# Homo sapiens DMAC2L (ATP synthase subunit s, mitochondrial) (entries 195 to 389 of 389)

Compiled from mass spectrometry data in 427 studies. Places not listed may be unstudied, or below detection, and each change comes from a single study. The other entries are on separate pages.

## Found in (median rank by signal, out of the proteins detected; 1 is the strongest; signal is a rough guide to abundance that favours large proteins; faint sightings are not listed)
- liver metastasis: no. 4100 of 7000 (1 study)
- THP-1 macrophages (Homo sapiens with Vaccinia virus): no. 4200 of 7200 (1 study)
- AsPC-1 cells: no. 4100 of 6700 (1 study)
- BT-549 cells: no. 4200 of 7000 (1 study)
- K562 cells: no. 4100 of 6900 (9 studies, middle half 3300 to 4900)
- SU.86.86 cells: no. 4400 of 7900 (1 study)
- MCF7 and T47D cells: no. 4300 of 7400 (1 study)
- SK-N-BE(2) cells: no. 4300 of 7600 (1 study)
- Huh7 cells: no. 4300 of 7400 (5 studies, 2400 to 6000)
- pancreatic tumor: no. 4600 of 8200 (2 studies, 4100 to 5100)
- pluripotent stem cells: no. 3800 of 5600 (1 study)
- NCI-H1568 cells: no. 4300 of 7200 (1 study)
- fibroblasts (Homo sapiens with Human betaherpesvirus 5): no. 4200 of 6900 (1 study)
- BLM cells: no. 4500 of 7700 (1 study)
- pericytes (Homo sapiens with Human immunodeficiency virus 1 with Severe acute respiratory syndrome coronavirus 2): no. 4200 of 6500 (1 study)
- Jurkat cells: no. 4500 of 7500 (3 studies, 4100 to 4500)
- pericytes (Homo sapiens with Severe acute respiratory syndrome coronavirus 2): no. 4200 of 6500 (1 study)
- jejunal enteroids: no. 4200 of 6700 (1 study)
- PC-3 cells: no. 4500 of 7500 (3 studies, 4400 to 4800)
- HMC3 cells: no. 4700 of 8100 (2 studies, 4400 to 4900)
- MEL202 R625G-DEG cells: no. 4600 of 7900 (1 study)
- Flp-In T-REx 293 cells: no. 4800 of 8300 (1 study)
- HFFF-TERT fibroblasts (Homo sapiens with Vaccinia virus): no. 4000 of 5800 (1 study)
- MelJuSo cells: no. 4300 of 6700 (1 study)
- A549 cells: no. 4700 of 8000 (9 studies, middle half 4200 to 5500)
- HAP1 cells: no. 4800 of 8300 (2 studies, 4700 to 5000)
- Panc-1 cells: no. 4300 of 6600 (3 studies, 3200 to 5300)
- NCI-H660 cells: no. 5200 of 9500 (1 study)
- hippocampal graft (Homo sapiens with Mus musculus): no. 4700 of 7600 (1 study)
- dermal microvascular endothelial cells: no. 4300 of 6500 (1 study)
- giant cell tumor of bone cells: no. 4500 of 7000 (1 study)
- SW620 cells: no. 4400 of 6800 (1 study)
- HUVEC: no. 5100 of 8900 (2 studies, 4500 to 5600)
- CD8+ CAR-T cells: no. 4300 of 6400 (1 study)
- endothelial colony forming cells: no. 4900 of 8300 (1 study)
- placenta barrier model: no. 4600 of 7200 (1 study)
- Huh7 cells (Homo sapiens with MERS coronavirus): no. 4500 of 6900 (1 study)
- Ramos cells: no. 4500 of 6700 (2 studies, 4200 to 4800)
- embryonic stem cells: no. 5300 of 9200 (2 studies, 5200 to 5400)
- HEK293 cells: no. 4800 of 7700 (13 studies, middle half 4400 to 5600)
- cervical squamous cell carcinoma cells: no. 4400 of 6300 (1 study)
- liver endothelial cells: no. 5100 of 8400 (1 study)
- D283 Med cells: no. 5400 of 9600 (1 study)
- valve interstitial cells: no. 4800 of 7600 (1 study)
- bone marrow mesenchymal stem cells: no. 4700 of 7100 (1 study)
- skin fibroblasts: no. 4800 of 7300 (2 studies, 3900 to 5700)
- osteoblasts: no. 4700 of 7100 (1 study)
- 1321N1 cells: no. 5900 of 11000 (1 study)
- OV231 cells: no. 4800 of 7200 (1 study)
- MCF10A cells: no. 4900 of 7400 (3 studies, 3300 to 5600)
- SK-MEL-2 cells: no. 5100 of 8000 (1 study)
- neural progenitor cells: no. 4900 of 7300 (3 studies, 3300 to 5100)
- HFFF-TERT fibroblasts (Homo sapiens with Human betaherpesvirus 5): no. 5000 of 7800 (1 study)
- osteosarcoma cells: no. 4800 of 7100 (1 study)
- T-REx-293 cells: no. 5400 of 8900 (1 study)
- RC-K8 cells: no. 5100 of 7800 (1 study)
- QBI-293 cells: no. 4800 of 7000 (1 study)
- SW1990 cells: no. 4900 of 7000 (1 study)
- foreskin fibroblasts: no. 5500 of 8800 (1 study)
- microglia: no. 5000 of 7200 (1 study)
- cardiac endothelial cells: no. 5400 of 8400 (1 study)
- lung endothelial cells: no. 5400 of 8500 (1 study)
- HCT116 cells: no. 5000 of 7200 (3 studies, 4000 to 7100)
- LPS141 cells: no. 5400 of 8200 (1 study)
- lung: no. 5500 of 8800 (3 studies, 3500 to 5800)
- A549 cells (Homo sapiens with Influenza A virus): no. 5500 of 8800 (2 studies, 5400 to 5700)
- RKO cells: no. 5100 of 7400 (1 study)
- HEK293 Flp-In cells: no. 5500 of 8400 (1 study)
- kidney endothelial cells: no. 5500 of 8500 (1 study)
- colon organoids: no. 5200 of 7500 (1 study)
- Merkel cell carcinoma xenograft tumor (Homo sapiens with Mus musculus): no. 6300 of 11000 (1 study)
- SK-MEL-147 cells: no. 5500 of 8000 (1 study)
- blood outgrowth endothelial cells: no. 5600 of 8300 (1 study)
- brain endothelial cells: no. 5700 of 8500 (1 study)
- aortic endothelial cells: no. 5700 of 8600 (1 study)
- lentoid bodies: no. 6000 of 8700 (1 study)
- SK-MEL-28 cells: no. 6800 of 11000 (1 study)
- iPSC-derived macrophages: no. 6200 of 9100 (1 study)
- embryoid bodies: no. 6500 of 9500 (1 study)
- MDA-MB-468 cells: no. 6900 of 11000 (1 study)
- LS180 cells: no. 7100 of 11000 (1 study)

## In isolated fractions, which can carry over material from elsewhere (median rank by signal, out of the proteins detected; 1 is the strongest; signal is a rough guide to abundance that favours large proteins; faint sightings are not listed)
- P493-6 cells, membranes: no. 670 of 2700 (1 study)
- brain white matter, myelin: no. 870 of 4600 (1 study)
- U2OS cells, mitochondria-enriched membranes: no. 950 of 3900 (1 study)
- U2OS cells, mitochondrial membranes: no. 960 of 3600 (1 study)
- IMR-90 cells, insoluble fraction: no. 2000 of 7300 (1 study)

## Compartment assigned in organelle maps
- mitochondrion: U2OS cells, Flp-In 293 cells, MRC-5 cells, fibroblasts, liver, HEK293 cells, iNeurons, iPSC-CMs, A549 cells

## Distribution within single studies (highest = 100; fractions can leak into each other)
- prostate cancer cell lines 100, esophagus cancer cell lines 78, liver cancer cell lines 76, large intestine cancer cell lines 73, down to pleura cancer cell lines 29
- SK-BR-3 cells 100, HCC70 cells 89, LCC2 cells 86, HCC1937 cells 83, down to HCC1187 cells 41
- HCC1937 cells 100, SUM185PE cells 70, MDA-MB-231 cells 65, HCC1599 cells 63, down to BT-549 cells 50
- hepatocytes 100, Kupffer cells 48, liver sinusoidal endothelial cells 8, hepatic stellate cells 7
- Kasumi-10 cells 100, TMD5 cells 83, MHH-CALL-4 cells 69, COG-LL-355h cells 66, down to Jurkat cells 34
- adipocytes 100, white adipose tissue 55, stromal vascular fraction 45
- HepG2 cells 100, HuH-1 cells 78, SNU-182 cells 60, SNU-387 cells 40, down to Huh7 cells 8
- NCI-H2030 cells 100, NCI-H1975 cells 66, MCF7 cells 50, BLM cells 50, down to A431 cells 16
- LNCaP cells 100, HepG2 cells 43, Jurkat cells 8, U2OS cells 4, down to K562 cells 1
- HepG2 cells 100, HuH-1 cells 78, SNU-182 cells 60, SNU-387 cells 40, down to PH5CH-LTm cells 7
- fractions of MDA-MB-231 cells: motile vesicles 100, blebbisomes 40, large extracellular vesicles 13, small extracellular vesicles 3

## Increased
- osteogenic induction for 14 days vs growth medium (day 0), control shRNA cells — human ASC/TERT1 adipose-derived mesenchymal stem cells carrying a control shRNA vector — 1.7x (n=3)
- SARS-CoV-2 infection vs mock — primary human brain astrocytes cultured from healthy cortical tissue — 1.7x (n=3)
- HIV-1 and SARS-CoV-2 co-infection vs mock — primary human brain astrocytes cultured from healthy cortical tissue — 1.9x (n=3)
- adipogenic differentiation (14 days) vs undifferentiated — human bone marrow-derived mesenchymal stromal cells expanded in culture — 3.6x (n=5)
- directed maturation protocol vs serum-free protocol — human pluripotent stem cell-derived cardiac organoids — 9x (n=4)
- cortical organoids (IDMA medium) vs undifferentiated iPSCs — 10-week cortical organoids differentiated from human induced pluripotent stem cells vs human induced pluripotent stem cells (UCLiOO017-A-1 line) — 2.9x (n=3)
- cortical organoids (BrainPhys medium) vs undifferentiated iPSCs — 10-week cortical organoids differentiated from human induced pluripotent stem cells vs human induced pluripotent stem cells (UCLiOO017-A-1 line) — 2.8x (n=3)
- 14 days of differentiation (PBS) vs undifferentiated — human neural stem cells differentiated in culture for 14 days vs human neural stem cells in culture — 2.1x (n=3)
- rosiglitazone vs solvent control — adipocytes differentiated in culture from stromal vascular fraction cells of human subcutaneous adipose tissue — 6.4x (n=7)
- orthochromatic stage vs polychromatophilic stage — FACS-sorted erythroid cells from in vitro differentiation of human CD34+ hematopoietic stem and progenitor cells — 1.6x (n=4)
- doxycycline-induced EWSR1-FLI1 knockdown vs untreated — human EW-22 Ewing sarcoma cells with doxycycline-inducible EWSR1-FLI1 shRNA — 1.5x (n=3)
- doxycycline-induced EWSR1-FLI1 knockdown vs untreated — human EW-7 Ewing sarcoma cells with doxycycline-inducible EWSR1-FLI1 shRNA — 2x (n=3)
- STIL vs FOXJ1-negative epithelium — laser-microdissected epithelial cells from human fallopian tube lesions and high-grade serous carcinoma — 1.7x (n=8)
- E326K GCase overexpression vs empty vector — human Flp-In T-REx HEK293 cells inducibly expressing V5-FLAG-tagged GCase or empty vector — 1.4x (n=2)
- venetoclax-azacitidine resistant subline vs parental — human HL-60 acute myeloid leukemia cells — 1.5x (n=4)
- narciclasine (24 h) vs DMSO — human HMC3 microglial cells — 2.5x (n=3)
- Torin2 (24 h) vs DMSO — human HMC3 microglial cells — 2.4x (n=3)
- PHD2 and GSTP1 double knockout vs control — human HT29 colorectal cancer cells — 2x (n=3)
- dengue virus 2 infection vs mock, in empty-vector control cells — human Huh7.5 hepatoma cells transduced with lentivirus — quantified only in control DENV (n=5)
- day 4 vs day 0 of neuronal differentiation — H9 human embryonic stem cells differentiating into induced neurons by NGN2 induction — 1.8x (n=2)
- day 6 vs day 0 of neuronal differentiation — H9 human embryonic stem cells differentiating into induced neurons by NGN2 induction — 2x (n=2)
- day 8 vs day 0 of neuronal differentiation — H9 human embryonic stem cells differentiating into induced neurons by NGN2 induction — 2.3x (n=2)
- day 10 vs day 0 of neuronal differentiation — H9 human embryonic stem cells differentiating into induced neurons by NGN2 induction — 2.5x (n=2)
- day 12 vs day 0 of neuronal differentiation — H9 human embryonic stem cells differentiating into induced neurons by NGN2 induction — 2.3x (n=2)
- day 7 of neuronal induction vs undifferentiated iPSCs — human iPSC-derived cells carrying doxycycline-inducible NGN2, cultured feeder-free — 2.5x (n=3)
- day 14 of neuronal induction vs undifferentiated iPSCs — human iPSC-derived cells carrying doxycycline-inducible NGN2, cultured feeder-free — 3.1x (n=3)
- iPSC 201B7 vs parental dermal fibroblasts — human induced pluripotent stem cells 201B7 vs human dermal fibroblasts HDF1388 in culture — 2.4x (n=3)
- day 60 vs day 5 of maturation, wild type — human iPSC-derived cardiomyocytes — 4.7x (n=3)
- day 60 vs day 5 of maturation, cTnC D65A mutant — human iPSC-derived cardiomyocytes — 3.7x (n=3)
- day 7 of neuronal differentiation vs undifferentiated iPSCs — human KOLF2.1J iPSCs differentiated into neurons in culture — 5.5x (n=5)
- day 10 of neuronal differentiation vs undifferentiated iPSCs — human KOLF2.1J iPSCs differentiated into neurons in culture — 7.6x (n=5)
- day 14 of neuronal differentiation vs undifferentiated iPSCs — human KOLF2.1J iPSCs differentiated into neurons in culture — 110x (n=5)
- day 21 of neuronal differentiation vs undifferentiated iPSCs — human KOLF2.1J iPSCs differentiated into neurons in culture — 53x (n=5)
- day 28 of neuronal differentiation vs undifferentiated iPSCs — human KOLF2.1J iPSCs differentiated into neurons in culture — 34x (n=5)
- day 17 of differentiation vs day 0 iPSCs — human Ff-I01 iPSCs differentiated into hepatocyte-like cells in 2D culture — 2.2x (n=2)
- differentiation day 2 (48 h) vs proliferating myoblasts (day -1) — immortalized human KM155C25 skeletal muscle satellite cells — 1.6x (n=3)
- differentiation day 3 (72 h) vs proliferating myoblasts (day -1) — immortalized human KM155C25 skeletal muscle satellite cells — 1.9x (n=3)
- differentiation day 4 (96 h) vs proliferating myoblasts (day -1) — immortalized human KM155C25 skeletal muscle satellite cells — 2.1x (n=3)
- hepatocellular carcinoma vs intrahepatic cholangiocarcinoma on normal liver — fresh-frozen tumour tissue from patients with liver or bile duct cancers — 3.5x (n=6)
- LNCaP prostate cancer cells vs benign RWPE-1 cells, both in MEM — human LNCaP prostate cancer cells vs human RWPE-1 benign prostate epithelial cells — 2.6x (n=3)
- compound T (48 h) vs DMSO — human LNCaP cells — 1.5x (n=3)
- day 15 of differentiation vs day 0, wild type — human LUHMES cells differentiated towards neurons in culture — 2.4x (n=3)
- palbociclib (7 days) vs DMSO, in serum-containing medium — human MDA-MB-231 breast cancer cells — 1.5x (n=2)
- palbociclib (7 days) vs DMSO, serum-free medium for the last 24 h — human MDA-MB-231 breast cancer cells — 1.6x (n=3)
- JPH203 vs untreated — human MIA PaCa-2 pancreatic cancer cells — 1.4x (n=3)
- 100 nM crenolanib vs DMSO control — human MOLM-14 acute myeloid leukemia cells — 1.3x (n=3)
- long-term zinc treatment vs untreated — human PC-3 prostate cancer cells — 3.1x (n=3)
- day 3 vs day 0 of neuronal induction, 2D culture — human ReNcell neural stem cells differentiated into neurons — 1.6x (n=2)
- day 8 vs day 0 of neuronal induction, 2D culture — human ReNcell neural stem cells differentiated into neurons — 1.9x (n=2)
- day 18 vs day 0 of neuronal induction, 2D culture — human ReNcell neural stem cells differentiated into neurons — 2.4x (n=2)
- day 3 vs day 0 of neuronal induction, 3D culture — human ReNcell neural stem cells differentiated into neurons — 1.5x (n=2); this study has 2 more such comparisons
- 10 µM TBBPS vs DMSO (8 days) — in vitro differentiated human SGBS adipocytes — 1.8x (n=4)
- heterozygous USP7 knockout vs wild type, differentiated — human SH-SY5Y neuroblastoma cells — 3.8x (n=3)
- retinoic acid in 10% FBS for 6 days vs undifferentiated — human SH-SY5Y neuroblastoma cells — 4.2x (n=3)
- retinoic acid then retinoic acid plus TPA in 10% FBS for 6 days vs undifferentiated — human SH-SY5Y neuroblastoma cells — 3.1x (n=3)
- retinoic acid in 3% FBS for 6 days vs undifferentiated — human SH-SY5Y neuroblastoma cells — 3.9x (n=3)
- retinoic acid then retinoic acid plus TPA in 3% FBS for 6 days vs undifferentiated — human SH-SY5Y neuroblastoma cells — 3.7x (n=3)
- differentiation for 10 days vs undifferentiated, wild type — human SH-SY5Y neuroblastoma cells — 3.1x (n=3)
- PMA-differentiated M0 macrophages vs undifferentiated THP-1 monocytes — PMA-differentiated human THP-1 macrophages vs human THP-1 cells — 2.8x (n=3)
- 32 °C vs 37 °C in non-silencing control cells — human U-2 OS osteosarcoma cells — 1.5x (n=4)
- TBXT-inhibiting DARPin D4 vs control DARPin E3_5, both with non-targeting sgRNA — human UM-Chor1 chordoma cells expressing Cas9 — 2.8x (n=3)
- TBXT-inhibiting DARPin D4 vs control DARPin E3_5, both with IGFBP3 knockout — human UM-Chor1 chordoma cells expressing Cas9 — 3.1x (n=3)
- reconditioning with whole blood vs decellularized — tissue-engineered human veins — 1.5x (n=15)
- TA shRNA knockdown vs no knockdown, both with doxycycline for 9 days — human WaGa Merkel cell carcinoma cells — 1.7x (n=3)
- TA shRNA knockdown vs wild type (10 days) — human WaGa Merkel cell carcinoma cells — 1.5x (n=3)

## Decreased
- EBV infection (2 days) vs uninfected — primary B cells isolated from human peripheral blood and cultured — 1.5x (n=3)
- EBV infection (4 days) vs uninfected — primary B cells isolated from human peripheral blood and cultured — 2.3x (n=3)
- EBV infection (7 days) vs uninfected — primary B cells isolated from human peripheral blood and cultured — 2.9x (n=3)
- EBV infection (14 days) vs uninfected — primary B cells isolated from human peripheral blood and cultured — 2.9x (n=3)
- EBV infection (28 days) vs uninfected — primary B cells isolated from human peripheral blood and cultured — 3x (n=3)
- 96 h after BCR stimulation vs before stimulation — primary chronic lymphocytic leukemia B cells from peripheral blood of patients, cultured ex vivo — 1.7x (n=6)
- colorectal cancer vs adenoma — colorectal carcinoma tissue vs colorectal adenoma tissue — 1.9x (n=30)
- elesclomol with CuCl2 vs vehicle (DMSO) — human HT-1080 fibrosarcoma cells — 1.4x (n=3)
- lesional psoriasis skin vs healthy control skin — laser-microdissected inner epidermis (excluding stratum corneum) of human skin biopsies — 1.9x (n=8)
- day 4 of differentiation vs day 0 iPSCs — human Ff-I01 iPSCs differentiated into hepatocyte-like cells in 2D culture — 1.7x (n=2)
- day 7 of differentiation vs day 0 iPSCs — human Ff-I01 iPSCs differentiated into hepatocyte-like cells in 2D culture — 1.6x (n=3)
- day 9 of differentiation vs day 0 iPSCs — human Ff-I01 iPSCs differentiated into hepatocyte-like cells in 2D culture — 1.6x (n=3)
- day 11 of differentiation vs day 0 iPSCs — human Ff-I01 iPSCs differentiated into hepatocyte-like cells in 2D culture — 1.5x (n=3)
- doxycycline-induced expanded PABPN1 (Ala16) vs vehicle — cytosolic fraction of human MB135 myoblasts with inducible PABPN1 Ala16 — 2x (n=3)
- sotorasib plus JWJ-01-306 vs sotorasib alone (5 days) — human pancreatic ductal adenocarcinoma cells — 1.5x (n=3)
- PC3 prostate cancer cells vs benign RWPE-1 cells, both in MEM — human PC3 prostate cancer cells vs human RWPE-1 benign prostate epithelial cells — 1.5x (n=3)
- JNJ-64619178 plus indisulam (96 h) vs DMSO — human PSN1 pancreatic cancer cells — 2.7x (n=8)
- doxycycline-induced EWSR1-FLI1 knockdown vs untreated — human RD-ES Ewing sarcoma cells with doxycycline-inducible EWSR1-FLI1 shRNA — 1.8x (n=3)
- 48 h after enzymatic dissociation vs undissociated monolayer — human induced pluripotent stem cell-derived retinal pigment epithelium monolayers — 1.4x (n=3)
- temozolomide for 6 days vs untreated — human U251 glioblastoma cells under continuous temozolomide treatment — 2.8x (n=5)
- temozolomide for 10 days vs untreated — human U251 glioblastoma cells under continuous temozolomide treatment — 2.3x (n=5)

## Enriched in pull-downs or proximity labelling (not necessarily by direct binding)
- ATP5A pull-down vs mitochondrial-targeted control, empty vector, DMSO — streptavidin pull-downs of mitochondrial fractions from human cultured cells expressing TurboID (BF) fusions — 2.3x (n=3)
- anti-SSBP1 antibody vs control IgG — antibody-guided proximity-labeling pull-downs from human HEK293T cells — quantified only in SSBP1 antibody (n=3)
- anti-TOMM20 antibody vs control IgG — antibody-guided proximity-labeling pull-downs from human HEK293T cells — 5.2x (n=3)
- 673A-Ald probe pull-down vs DMSO no-probe control — streptavidin pull-downs from human cells with doxycycline-induced NRAS Q61R expression after 14 days of senescence induction — 6x (n=4)

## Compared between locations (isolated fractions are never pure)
- primary adipocytes vs stromal vascular fraction — Homo sapiens — 2x higher (n=7)
- density fraction 7 (mitochondria-enriched EVs) vs fraction 4 (endo-lysosomal-enriched EVs) — extracellular vesicles isolated by density gradient from postmortem brain tissue of individuals with Alzheimer's disease — 13x higher (n=8)
- membrane/organelle fraction vs cytosol, resting cells — Homo sapiens CD4+ T cells — 5x higher (n=3)
- hepatic stellate cells vs hepatocytes — Homo sapiens — 8.1x lower (n=3)
- HepG2 cells vs PH5CH hepatocytes — Homo sapiens — 5.7x higher (n=3)
- liver sinusoidal endothelial cells vs hepatocytes — Homo sapiens — 13x lower (n=3)
- MoVes vs small EVs — extracellular vesicles from human MDA-MB-231 breast cancer cells — 33x higher (n=3)